# Large ribosomal subunit protein eL22z (RPL22B) in Arabidopsis thaliana [Q9M9W1]

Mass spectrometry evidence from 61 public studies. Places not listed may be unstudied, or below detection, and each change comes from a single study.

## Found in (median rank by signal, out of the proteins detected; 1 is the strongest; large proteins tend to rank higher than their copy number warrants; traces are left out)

- embryo; no. 44 of 1900 (1 study)
- cultured cells; no. 100 of 3500 (3 studies, 100 to 220)
- root; no. 210 of 6600 (5 studies, 50 to 2400)
- seedling; no. 300 of 4200 (16 studies, middle half 200 to 570)
- whole plant; no. 320 of 4600 (5 studies, 160 to 850)
- rosette; no. 260 of 2500 (3 studies, 140 to 400)
- dry seed; no. 290 of 2800 (1 study)
- shoot; no. 350 of 4100 (4 studies, 270 to 3000)
- leaf; no. 310 of 2500 (11 studies, middle half 230 to 600)
- seed; no. 420 of 4400 (2 studies, 260 to 580)
- seedling (Arabidopsis thaliana with Actinacidiphila bryophytorum); no. 310 of 2400 (1 study)
- seedling (Arabidopsis thaliana with Actinacidiphila cocklensis); no. 340 of 2400 (1 study)
- leaf epidermis; no. 610 of 3700 (1 study)
- leaf epidermis (Arabidopsis thaliana with Fusarium graminearum); no. 610 of 3600 (1 study)

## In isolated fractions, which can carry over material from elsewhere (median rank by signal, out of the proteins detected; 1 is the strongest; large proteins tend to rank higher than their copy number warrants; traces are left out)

- seed, monosomes; no. 8 of 6300 (1 study)
- seed, polysomes; no. 15 of 5300 (1 study)
- leaf, membranes; no. 190 of 2600 (1 study)
- chloroplasts; no. 280 of 3700 (1 study)
- inflorescence, nuclei-enriched extract; no. 410 of 3200 (1 study)
- leaf, cell wall; no. 350 of 2300 (1 study)
- leaf, thylakoid membranes; no. 340 of 2000 (1 study)
- cultured cells, clathrin-coated vesicles; no. 500 of 3400 (1 study)
- shoot, thylakoids; no. 650 of 2600 (1 study)
- root, plasma membrane; no. 1100 of 4800 (1 study)
- cell suspension culture, soluble fraction; no. 1600 of 6000 (1 study)

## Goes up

- phosphate vs phosphate-starved [Arabidopsis thaliana suspension cell cultures]: 1.7x (n=4)
- 48 h phosphate resupply vs continued phosphate starvation [shoots of Arabidopsis thaliana seedlings]: 2.3x (n=4)

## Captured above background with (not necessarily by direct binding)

- SPL-GFP anti-GFP pull-down vs input [anti-GFP pull-downs from nuclear extracts of induced inflorescences of Arabidopsis thaliana pSPL:SPL-GFP pAP1:AP1-GR ap1 cal plants at 9 days after induction vs nuclear extracts of induced inflorescences of Arabidopsis thaliana pSPL:SPL-GFP pAP1:AP1-GR ap1 cal plants at 9 days after induction]: 16x (n=4)
- UV crosslinked vs non-crosslinked oligo(dT) capture [oligo(dT) RNA interactome capture pull-downs from leaves of mature Arabidopsis thaliana Col-0 plants]: 79x (n=4)
- 5PCP-InsP5 bead pull-down vs control beads [roots of 3-week-old Arabidopsis thaliana seedlings]: 4.2x (n=2)
- ERC1-TurboID pull-down vs TurboID alone [streptavidin pull-downs of biotinylated proteins from Arabidopsis thaliana seedlings expressing TurboID]: quantified only in ERC1-TurboID (n=3)